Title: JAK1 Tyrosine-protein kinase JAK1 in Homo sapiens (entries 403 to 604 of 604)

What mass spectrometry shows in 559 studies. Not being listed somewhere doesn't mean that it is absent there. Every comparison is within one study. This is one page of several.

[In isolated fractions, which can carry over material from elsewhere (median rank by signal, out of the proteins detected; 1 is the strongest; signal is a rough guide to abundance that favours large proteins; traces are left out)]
- glioblastoma cells, mitochondria-associated membranes | no. 1300 of 7500 (1 study)
- RPMI 8226 cells, cell surface | no. 990 of 3400 (1 study)
- fibroblasts, nucleus | no. 1500 of 6600 (1 study)
- HEK293T cells, microsomes | no. 1400 of 5600 (1 study)
- angular gyrus, sarkosyl-insoluble fraction | no. 1700 of 7500 (1 study)
- cerebral cortex, microvessels | no. 1600 of 6100 (1 study)
- Huh7 cells, cytoplasm | no. 1600 of 5700 (1 study)
- fibroblasts, nucleus (Homo sapiens with Murine respirovirus) | no. 1700 of 6600 (1 study)
- IMR-90 cells, insoluble fraction | no. 2100 of 7300 (1 study)

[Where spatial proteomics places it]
- plasma membrane (UniProt gives endomembrane system) | U2OS cells, Flp-In 293 cells, MRC-5 cells, HFFF2 cells, fibroblasts, NCI-H322 cells, U251 cells, HEK293 cells, SGBS preadipocytes, iNeurons, A549 cells

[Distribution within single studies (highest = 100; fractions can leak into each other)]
- biliary tract cancer cell lines 100, pleura cancer cell lines 92, kidney cancer cell lines 91, thyroid cancer cells 78, down to prostate cancer cell lines 23
- HBMEC/ciB cells plasma membrane 100, HBMEC/ciB cells crude membranes 53, hCMEC/D3 cells plasma membrane 44, hCMEC/D3 cells crude membranes 35
- BT-549 cells 100, HCC70 cells 45, HCC1954 cells 30, MCF7 cells 27, down to LCC2 cells 21
- T47D cells 100, MDA-MB-157 cells 75, BT-20 cells 73, MCF7 cells 70, down to CAL-51 cells 34
- BT-549 cells 100, MDA-MB-231 cells 24, MDA-MB-468 cells 18, HCC2157 cells 15, down to HCC1937 cells 11
- liver sinusoidal endothelial cells 100, Kupffer cells 72, hepatic stellate cells 56, hepatocytes 7
- foreskin fibroblasts 100, induced pluripotent stem cells 25, embryoid bodies 22
- foreskin fibroblasts 100, embryonic stem cells 35, embryoid bodies 35
- foreskin fibroblasts 100, embryoid bodies 51, embryonic stem cells 50
- A-498 cells 100, ECRF24 cells 83, ACHN cells 23, Caki-1 cells 15
- SUP-B15 cells cell surface 100, KOPN-8 cells cell surface 94, SEM cells cell surface 90, TOM-1 cells cell surface 81, down to EBV B lymphoblastoid cells cell surface 7
- MV4-11 cells 100, KG-1 cells 92, UT-7 cells 87, RS4;11 cells 84, down to PLB-985 cells 11
- MHH-CALL-3 cells 100, KOPN-8 cells 87, TALL-104 cells 86, NALM-16 cells 85, down to MOLT-4 cells 35
- COR-L24 cells 100, SU.86.86 cells 93, KYSE-270 cells 92, TT cells 5
- HUVEC 100, iPSC-derived endothelial cells 36, induced pluripotent stem cells 4
- fractions of trophectoderm stem cells: extracellular vesicles 100, nanovesicles 4, whole 2
- RPE1 cells 100, HEK293T cells 58, U2OS cells 51, HCT116 cells 44
- HLE cells 100, HLF cells 71, PLC/PRF/5 cells 53, HuH-1 cells 52, down to PH5CH hepatocytes 16
- AsPC-1 cells 100, HPAC cells 87, PANC-1 cells 77, SW1990 cells 33, down to MIA PaCa-2 cells 13
- GAMG cells 100, A549 cells 54, Jurkat cells 22, HepG2 cells 14, down to LNCaP cells 1
- PH5CM-LTb1 cells 100, PH5CH-LTm cells 76, HLE cells 35, HLF cells 25, down to PH5CH cells 6
- GIN31 cells membranes 100, GIN8 cells membranes 81, GIN28 cells membranes 54, astrocytes membranes 33
- fractions of DiFi cells: extracellular vesicles 100
- MOLM-16 cells 100, NOMO-1 cells 47, K562 cells 35
- BT-549 cells 100, MDA-MB-231 cells 39, MCF10A cells 5
- fractions of MDA-MB-231 cells: small extracellular vesicles 100, blebbisomes 50, motile vesicles 44, large extracellular vesicles 18

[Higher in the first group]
- human A549 lung adenocarcinoma cells | dexamethasone (1 µM, 48 h) vs untreated | 1.9× (n=4)
- human AC16 cardiomyocyte cell line cells | shRPL3 with RPL3L expression vs parental RPL3-expressing cells, both with doxycycline for 8 days | 1.5× (n=3)
- human acute myeloid leukaemia cells | TGS1 knockdown vs control shRNA | 1.6× (n=3)
- human ASC/TERT1 adipose-derived mesenchymal stem cells carrying an empty vector | osteogenic induction for 14 days vs growth medium (day 0), mock control cells | 1.9× (n=3)
- human BT-549 breast cancer cells vs human MCF-10A breast epithelial cells | BT-549 triple-negative breast cancer cells vs non-tumorigenic MCF-10A cells | 21× (n=9)
- human BxPC-3 pancreatic ductal adenocarcinoma cells | RS-35d (20 µM, 24 h) vs DMSO vehicle | 3.8× (n=3)
- primary human coronary artery endothelial cells cultured for 7 days | 1% O2 vs 20% O2 for 7 days | 3× (n=5)
- cultured human cells | covalent PIN1 inhibitor CL71 vs DMSO | 1.4× (n=2)
- human HCCLM3 hepatocellular carcinoma cells | TGFB1 (10 ng/mL, 48 h) vs untreated | 1.6× (n=3)
- mitochondria isolated from human HEK293 cells | MG132 vs untreated, in wild type | 1.6× (n=3)
- human HEK293 cells | AOX expression in COX6B1 knockout vs COX6B1 knockout | 1.6× (n=3)
- human HEK293T cells | chronic heat stress 39 °C for 1 day vs 37 °C, wild type | 1.9× (n=3)
- human HEK293T cells | chronic heat stress 39 °C for 4 days vs 37 °C, wild type | 1.7× (n=3)
- lysosomes purified from human HEK293T cells | LYSET knockout vs wild type | 6.9× (n=3)
- human HFFF-TERT fibroblasts | MG132 (from 2 h after infection) vs no MG132, in vaccinia virus infection at 12 h | 2.1× (n=3)
- human HT-1080 fibrosarcoma cells | elesclomol with CuCl2 vs vehicle (DMSO) | 1.4× (n=3)
- human HT-1080 fibrosarcoma cells | RSL3 vs vehicle (DMSO) | 1.5× (n=3)
- human HT29 colorectal cancer cells | PHD2 and GSTP1 double knockout vs control | 1.6× (n=3)
- human HT-29 colorectal adenocarcinoma cells | 25 µM mitragynine (24 h) vs DMSO vehicle | 2.6× (n=5)
- human HT-29 colorectal adenocarcinoma cells | 50 µM mitragynine (24 h) vs DMSO vehicle | 4.2× (n=5)
- human Huh7 hepatoma cells | 10 mM FAC vs untreated | 1.6× (n=4)
- human Huh7 hepatoma cells | 10 mM FAC with copper vs untreated | 1.6× (n=4)
- induced hepatocytes differentiated from human iPSCs in culture vs human induced pluripotent stem cells | induced hepatocytes vs iPSCs, both control | 2× (n=5)
- human iPSC-derived endothelial cells vs human induced pluripotent stem cells | iPSC-derived endothelial cells (day 21) vs undifferentiated iPSCs | 8.1× (n=3)
- human induced pluripotent stem cells differentiated into keratinocytes in culture | day 17 of differentiation vs day 0 | 2.8× (n=5)
- human Ff-I01 iPSCs differentiated into hepatocyte-like cells in 2D culture | day 11 of differentiation vs day 0 iPSCs | 1.8× (n=3)
- human Ff-I01 iPSCs differentiated into hepatocyte-like cells in 2D culture | day 13 of differentiation vs day 0 iPSCs | 2.7× (n=3)
- human Ff-I01 iPSCs differentiated into hepatocyte-like cells in 2D culture | day 17 of differentiation vs day 0 iPSCs | 3.7× (n=2)
- human Ff-I01 iPSCs differentiated into hepatocyte-like cells in 2D culture | day 21 of differentiation vs day 0 iPSCs | 6.1× (n=3)
- human Jurkat T cells | activation for 18 h vs unstimulated | 1.7× (n=3)
- lysosomes isolated by Lyso-IP from human K562 CRISPRi cells (total lysosomal extract) | MYLIP knockdown vs non-targeting control | 1.8× (n=3)
- lysosomes isolated by Lyso-IP from human K562 CRISPRi cells (total lysosomal extract) | ATP6V1E1 knockdown vs non-targeting control | 1.5× (n=3)
- membrane proteins from human lung adenocarcinoma cell lines | CL1-5 cell line vs CL1-0 cell line | 3× (n=3)
- human MCF10A cells | TGF-β1 (10 days) vs untreated | 1.5× (n=2)
- mitochondria isolated from human MCF-7 cells | ruxolitinib vs untreated, both in hypoxia (1% O2) | 1.6×
- human MDA-MB-231 breast cancer cells | PLXNB2 siRNA knockdown vs control siRNA, both as clusters | 1.6× (n=3)
- human MDA-MB-231 breast cancer cells | palbociclib (7 days) vs DMSO, in serum-containing medium | 1.8× (n=2)
- human MDA-MB-231 breast cancer cells vs human MCF-10A breast epithelial cells | MDA-MB-231 triple-negative breast cancer cells vs non-tumorigenic MCF-10A cells | 7.8× (n=9)
- human MIA PaCa-2 pancreatic cancer cells | JPH203 plus MK-2206 vs JPH203 alone | 1.4× (n=3)
- human MIA PaCa-2 pancreatic cancer cells | hydroxychloroquine vs water control | quantified only in HCQ (n=3)
- human OCI-Ly18 diffuse large B cell lymphoma cells | EZH2 inhibitor vs DMSO | 1.8× (n=4)
- human OCI-Ly18 diffuse large B cell lymphoma cells | DOT1L inhibitor plus EZH2 inhibitor vs DMSO | 1.7× (n=4)
- pancreatic cells differentiated in vitro from human embryonic stem cell line HUES8 | day 59 duct-like organoids vs day 13 pancreatic progenitors | 1.4× (n=3)
- human POE Ewing sarcoma cells with doxycycline-inducible EWSR1-FLI1 shRNA | doxycycline-induced EWSR1-FLI1 knockdown vs untreated | 1.5× (n=3)
- human ReNcell neural stem cells differentiated into neurons | day 18 vs day 0 of neuronal induction, 2D culture | 1.5× (n=2)
- human ReNcell neural stem cells differentiated into neurons | day 3 vs day 0 of neuronal induction, 3D culture | 1.4× (n=2)
- human ReNcell neural stem cells differentiated into neurons | day 8 vs day 0 of neuronal induction, 3D culture | 1.7× (n=2)
- human ReNcell neural stem cells differentiated into neurons | day 18 vs day 0 of neuronal induction, 3D culture | 1.7× (n=2)
- human induced pluripotent stem cell-derived retinal pigment epithelium monolayers | 12 h after enzymatic dissociation vs undissociated monolayer | 1.9× (n=3)
- human induced pluripotent stem cell-derived retinal pigment epithelium monolayers | 48 h after enzymatic dissociation vs undissociated monolayer | 1.4× (n=3)
- human SH-SY5Y neuroblastoma cells | retinoic acid in 10% FBS for 6 days vs undifferentiated | 4.1× (n=3)
- human SH-SY5Y neuroblastoma cells | retinoic acid then retinoic acid plus TPA in 10% FBS for 6 days vs undifferentiated | 2.6× (n=3)
- human SH-SY5Y neuroblastoma cells | retinoic acid in 3% FBS for 6 days vs undifferentiated | 2.7× (n=3)
- small extracellular vesicles from human triple-negative breast cancer cells | chloroquine vs untreated | 1.7× (n=3)
- human umbilical vein endothelial cells (HUVEC) cultured under flow or static conditions | laminar shear stress vs static | 1.7× (n=4)
- human umbilical vein endothelial cells (HUVEC) cultured under flow or static conditions | oscillatory shear stress vs static | 1.6× (n=4)
- human UM-Chor1 chordoma cells expressing Cas9 | TBXT-inhibiting DARPin D4 vs control DARPin E3_5, both with non-targeting sgRNA | 1.8× (n=3)

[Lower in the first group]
- human 22Rv1 prostate cancer cells vs human RWPE-1 benign prostate epithelial cells | 22Rv1 prostate cancer cells vs benign RWPE-1 cells, both in MEM | quantified only in RWPE-1 MEM (n=3)
- human A549 cells | PR8 wild-type influenza A virus infection vs mock | 1.6× (n=6)
- human A549 lung adenocarcinoma cells pre-treated with interferon alpha | RTCB knockout vs non-targeting control, both pre-treated with interferon alpha | 1.7× (n=4)
- human A549 cells | influenza A virus infection (18 h) vs mock | 2× (n=3)
- human A549-ACE2 cells | SARS-CoV-2 infection (24 h) vs uninfected | 1.5× (n=2)
- adrenal gland tissue from children | adrenocortical tumour vs normal adrenal tissue | 1.7× (n=32)
- primary B cells isolated from human peripheral blood and cultured | EBV infection (2 days) vs uninfected | 1.3× (n=3)
- primary B cells isolated from human peripheral blood and cultured | EBV infection (7 days) vs uninfected | 1.4× (n=3)
- primary B cells isolated from human peripheral blood and cultured | EBV infection (14 days) vs uninfected | 1.5× (n=3)
- primary B cells isolated from human peripheral blood and cultured | EBV infection (28 days) vs uninfected | 1.9× (n=3)
- human Calu-3 cells | SARS-CoV-2 infection (24 h) vs mock | 1.5× (n=3)
- human clear cell renal cell carcinoma (ccRCC) cell line cells | STBD1 siRNA knockdown vs control siRNA | 1.8× (n=3)
- human cultured cells | cysteine vs untreated | 1.6× (n=3)
- adipocytes differentiated in culture from stromal vascular fraction cells of human subcutaneous adipose tissue | rosiglitazone vs solvent control | 1.6× (n=7)
- FACS-sorted erythroid cells from in vitro differentiation of human CD34+ hematopoietic stem and progenitor cells | polychromatophilic stage vs late basophilic stage | 1.9× (n=4)
- human gingival fibroblasts cultured in vitro | HSV-1 infection 36 h vs 0 h | 1.7× (n=3)
- human gingival fibroblasts cultured in vitro | HSV-1 infection 48 h vs 0 h | 1.7× (n=3)
- human gingival fibroblasts cultured in vitro | HSV-1 infection 72 h vs 0 h | 1.5× (n=3)
- human HEK293 cells | BI03058451 (1 µM, 24 h) vs DMSO | 1.7× (n=3)
- human HEK293 cells | cycloheximide (100 µg/ml, 24 h) vs DMSO | 1.6× (n=3)
- human HEK293 cells | CC-885 (1 µM, 24 h) vs DMSO | 1.8× (n=3)
- human HEK cells with inducible His-tagged SPG7 | doxycycline-induced SPG7 E409Q vs uninduced (DMSO) | 1.7× (n=5)
- human HepG2 hepatoma cells | diclofenac plus interleukin-6 vs interleukin-6 alone | 1.8× (n=3)
- human HepG2 hepatoma cells | diclofenac vs DMSO vehicle | 1.8× (n=3)
- human HFF-1 foreskin fibroblasts | HCMV infection (72 h) vs mock, in wild-type cells | 1.8× (n=4)
- human HFFF-TERT fibroblasts | vaccinia virus 12 h vs 18 h mock | 1.3× (n=3)
- human HFFF-TERT fibroblasts | vaccinia virus 18 h vs 18 h mock | 1.5× (n=3)
- human HFFF-TERT fibroblasts, cell-surface glycoprotein enrichment | vaccinia virus infection (18 h) vs mock | 2.4× (n=2)
- human HFFF-TERT telomerase-immortalised foreskin fibroblasts | MVA infection with cytosine arabinoside (18 h) vs mock-infected | 1.8× (n=2)
- human HMC3 microglial cells | narciclasine (24 h) vs DMSO | 2.9× (n=3)
- human Huh7 hepatoma cells | MERS-CoV infection (24 h) vs mock | 1.5× (n=3)
- human Huh7.5 hepatoma cells transduced with lentivirus | Zika virus infection vs mock, in empty-vector control cells | 2.6× (n=4)
- proliferative early-passage human IMR90 lung fibroblasts | Inflachromene (5 days) vs untreated | 1.6× (n=3)
- proliferative early-passage human IMR90 lung fibroblasts | DMAG-17 (3 days) vs untreated | 3.5× (n=3)
- H9 human embryonic stem cells differentiating into induced neurons by NGN2 induction | day 1 vs day 0 of neuronal differentiation | 2.1× (n=2)
- H9 human embryonic stem cells differentiating into induced neurons by NGN2 induction | day 2 vs day 0 of neuronal differentiation | 2.2× (n=2)
- H9 human embryonic stem cells differentiating into induced neurons by NGN2 induction | day 4 vs day 0 of neuronal differentiation | 2.5× (n=2)
- H9 human embryonic stem cells differentiating into induced neurons by NGN2 induction | day 6 vs day 0 of neuronal differentiation | 2.6× (n=2); this study has 3 more such comparisons
- human induced pluripotent stem cells 201B7 vs human dermal fibroblasts HDF1388 in culture | iPSC 201B7 vs parental dermal fibroblasts | 2.4× (n=3)
- human KOLF2.1J iPSCs differentiated into neurons in culture | day 3 of neuronal differentiation vs undifferentiated iPSCs | 1.8× (n=5)
- human iPSC-derived (KOLF2.1J) neurons differentiated for 21 days | HSV-1 (MOI 0.1, 5 days) vs mock infection | 2.4× (n=3)
- human Ff-I01 iPSCs differentiated into hepatocyte-like cells in 2D culture | day 4 of differentiation vs day 0 iPSCs | 1.6× (n=2)
- human jejunal enteroids derived from adult stem cells | apical-out suspension culture vs Matrigel culture, both in differentiation medium for 6 days | 2.8× (n=4)
- human LNCaP prostate cancer cells vs human RWPE-1 benign prostate epithelial cells | LNCaP prostate cancer cells vs benign RWPE-1 cells, both in MEM | quantified only in RWPE-1 MEM (n=3)
- IL-2 expanded human MAIT cells isolated from blood and cultured | stimulation (anti-CD3/CD28, IL-12, IL-18, 18 h) vs IL-2 only | 2× (n=4)
- human MCF-7 breast cancer cells FACS-sorted from 3D spheroids | co-culture with neural progenitor cells vs spheroids alone | 1.9× (n=4)
- human MCF7 breast cancer cells | tamoxifen-resistant (TAMR) vs parental, both serum-starved and unstimulated | 1.8× (n=3)
- human MDA-MB-231 breast cancer cells | CD44 siRNA knockdown vs control | 1.3× (n=3)
- human MM.1S multiple myeloma cells | E14 (1 µM, 18 h) vs DMSO | 2.6× (n=4)
- extracellular vesicles secreted by human MOLM-14 acute myeloid leukemia cells | 100 nM crenolanib vs DMSO control | 1.7× (n=3)
- extracellular vesicles secreted by human MOLM-14 acute myeloid leukemia cells | 10 nM crenolanib plus 50 nM HPI-1 vs DMSO control | 1.7× (n=3)
- in vitro polarized macrophages derived from blood monocytes of healthy donors | M1 polarization (LPS + IFN-gamma) vs M2 polarization (IL-4 + IL-13) | 3.2× (n=3)
- human OMM2.5 uveal melanoma cells expressing Cas9 with a doxycycline-inducible CDS2 sgRNA | doxycycline-induced CDS2 knockout vs DMSO vehicle | 1.5× (n=3)
- human PANC-1 pancreatic carcinoma cells | vvDD-IL2 vaccinia virus infection vs mock | 1.3× (n=4)
- human PaTu-8902 pancreatic cancer cells | 5 uM brequinar (7 days) vs DMSO | 1.4× (n=3)
- human PC3 prostate cancer cells vs human RWPE-1 benign prostate epithelial cells | PC3 prostate cancer cells vs benign RWPE-1 cells, both in MEM | 1.9× (n=3)
- human PC3 cells | compound T (48 h) vs DMSO | 1.9× (n=3)
- primary human hepatocytes in culture | diclofenac (6 h) vs untreated | 2.4× (n=3)
- primary human hepatocytes in culture | interleukin-6 plus diclofenac vs interleukin-6 alone (6 h) | 1.9× (n=3)
- in vitro stimulated primary human T cells | chronic vs acute stimulation at day 6 | 3× (n=3)
- in vitro stimulated primary human T cells | chronic vs acute stimulation at day 8 | 3.1× (n=3)

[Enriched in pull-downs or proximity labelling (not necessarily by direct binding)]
- anti-HA pull-downs from human A549 cells expressing HA-tagged viral proteins | HA-SARS-CoV-2 ORF3 pull-down vs control pull-down | 6.2× (n=4)
- streptavidin pull-downs of biotinylated proteins from CD9-knockout human A549 lung epithelial cells | CD9-TurboID vs cytosolic TurboID, 30 min biotin | quantified only in CD9 uninfected 30 min (n=3)
- streptavidin pull-downs of biotinylated proteins from CD9-knockout human A549 lung epithelial cells | CD9-TurboID vs cytosolic TurboID, 60 min biotin | quantified only in CD9 uninfected 60 min (n=3)
- streptavidin pull-downs of biotinylated proteins from CD9-knockout human A549 lung epithelial cells | CD9-TurboID vs cytosolic TurboID, 240 min biotin | quantified only in CD9 uninfected 240 min (n=3)
- immunoprecipitates from human chronic lymphocytic leukemia cells vs immunoprecipitates from human B-cell lysates | TCL1A antibody pull-down vs IgG isotype control | quantified only in CLL TCL1A IP (n=3)
- Sid-bait resin pull-downs from human cultured cells | Sid bait pull-down vs resin without bait, untreated cells | 6.4× (n=3)
- Sid-bait resin pull-downs from human cultured cells | Sid bait pull-down vs resin without bait, monensin-treated cells | 6.9× (n=3)
- streptavidin pull-downs of biotinylated proteins from human cells with doxycycline-inducible TurboID fusions | RAF1 catalytic domain-TurboID vs GFP-TurboID, both in full medium | 2.3× (n=3)
- streptavidin pull-downs of biotinylated proteins from human cells with doxycycline-inducible TurboID fusions | RAF1 catalytic domain-TurboID vs GFP-TurboID, both amino acid starved for 30 min | 2.4× (n=3)
- anti-GFP pull-downs from human HEK293 cells | GFP-NRBP1 pull-down vs wild-type cells (no GFP), both treated with 0.5 M sorbitol for 30 min | 2.4× (n=5, technical repeats)
- Strep affinity pull-downs from human HEK293T cells | TwinStrep-AMPK alpha1 pull-down vs vector control pull-down | 3.8× (n=3)
- streptavidin pull-downs from human HEK293T cells | miniTurbo-CSNK1G1 (30 min biotin) vs miniTurbo-V5 alone (60 min biotin) | quantified only in CK1γ1 bait (n=3)
- streptavidin pull-downs of biotinylated proteins from human HEK293 T-REx cells expressing miniTurboID-V5 | PRICKLE3 miniTurboID vs miniTurboID alone | 3.1× (n=5)
- probe-labelled proteins enriched by NeutrAvidin pull-down from human Jurkat cells | probe XO44 (2 µM, 1 h) vs DMSO | 6.9× (n=3)
- probe-labelled proteins enriched by NeutrAvidin pull-down from human Jurkat cells | probe 5b (2 µM, 1 h) vs DMSO | 4.3× (n=3)
- anti-galectin-9 immunoprecipitates from human monocyte-derived dendritic cells vs anti-IgG isotype control immunoprecipitates from human monocyte-derived dendritic cells | galectin-9 IP vs isotype IgG IP | quantified only in Gal9 IP (n=3)
- streptavidin pull-downs of biotinylated proteins from human MRC-5/hTERT lung fibroblasts expressing TurboID fusions | IFNAR2-TurboID vs Lyn11-GFP-TurboID, both with IFN-α2 for 20 min | 4.4× (n=3)
- XO44 probe pull-downs from human MV4-11 cells | XO44 probe vs no-probe vehicle | 4.1× (n=2)
- XO44 probe pull-downs from human MV4-11 cells | XO44 probe vs no probe | quantified only in Probe only (n=2)
- XO44 probe pull-downs from human MV4-11 cells | 1 µM XO44 probe vs no probe (DMSO only) | 8.1× (n=2)
- anti-V5 pull-downs from human OVCAR5 ovarian cancer cells | V5-CT45 pull-down vs V5 alone | quantified only in OVCAR5 V5-CT45 (n=3)
- streptavidin pull-downs of biotinylated proteins from human RPE1 cells stably expressing mCherry-p62 | miniTurbo-mCherry-p62 proximity labelling vs mCherry-p62 without miniTurbo | 2.2× (n=4)
- anti-GFP pull-downs from human U2OS cells | GFP-VPS4a pull-down vs GFP control pull-down | 4.6× (n=3)

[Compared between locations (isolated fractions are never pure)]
- Homo sapiens | blood outgrowth endothelial cells vs umbilical vein endothelial cells, both untreated | 1.6× higher (n=3)
- Homo sapiens cardiac progenitor cells extracellular vesicles | P1 subpopulation vs unfractionated bulk sEVs | 20× higher (n=4)
- small extracellular vesicles from human cardiac progenitor cell cultures, SEC-separated | P1 vs P2 subpopulation | 9.8× higher (n=4)
- Homo sapiens CD4+ T cells | membrane/organelle fraction vs cytosol, resting cells | 2.2× higher (n=3)
- cortical brain tissue of healthy adult humans | isolated cerebral vessels vs bulk cortical tissue | 6.2× higher (n=4)
- conditioned medium of human DiFi colorectal cancer cells grown in a 3D hollow-fiber bioreactor | heavy EVs vs small EVs | quantified only in Small EVs (n=4)
- conditioned medium of human DiFi colorectal cancer cells grown in a 3D hollow-fiber bioreactor | non-vesicular fraction vs small EVs | quantified only in Small EVs (n=4)
- Homo sapiens | fibroblasts vs iPSCs | 3.8× higher (n=3)
- Homo sapiens | foreskin fibroblasts vs H9 embryonic stem cells | 2.8× higher (n=3)
- Homo sapiens | foreskin fibroblasts vs HS980 embryonic stem cells | 2× higher (n=3)
- Homo sapiens foreskin fibroblasts | nuclear vs cytoplasmic fraction, mock-infected | 1.5× lower (n=3)
- Homo sapiens HBMEC/ciB cells | plasma membrane vs crude membrane in HBMEC/ciB cells | 1.8× higher (n=3)
- Homo sapiens plasma membrane | HBMEC/ciB vs hCMEC/D3 plasma membrane | 1.8× higher (n=3)
- Homo sapiens | immortalized HCMEC/D3 cells vs primary HBMVEC | 1.8× lower (n=3)
- Homo sapiens | hepatic stellate cells vs hepatocytes | 8.1× higher (n=3)
- Homo sapiens | HepG2 cells vs PH5CH hepatocytes | 1.6× higher (n=3)
- Homo sapiens | HLE cells vs PH5CH hepatocytes | 5× higher (n=3)
- Homo sapiens | HUVECs vs iPSCs | 20× higher (n=3)
- extracellular vesicles from conditioned medium of human Jurkat cells | 100,000 g pellet vs 10,000 g pellet | 1.7× higher (n=3)
- Homo sapiens | liver sinusoidal endothelial cells vs hepatocytes | 14× higher (n=3)
- extracellular vesicles from human MDA-MB-231 breast cancer cells | MoVes vs small EVs | 2.1× lower (n=3)
- Homo sapiens | RKO cells vs iPSCs | 2.1× higher (n=3)
- human SW480 colorectal cancer cells | large extracellular vesicles vs cell lysate | quantified only in SW480 lEV (n=3)
- Homo sapiens trophectoderm stem cells | extracellular vesicles vs whole cell lysate | 36× higher (n=6)

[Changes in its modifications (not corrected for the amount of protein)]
- K249 GlyGly(K) remnant of ubiquitin and ISG15 conjugation (P23458): lipid droplets isolated from oleic acid-treated, Mycobacterium tuberculosis-infected human THP-1 macrophages | ISG15 knockdown vs control | 1.7× higher (n=3)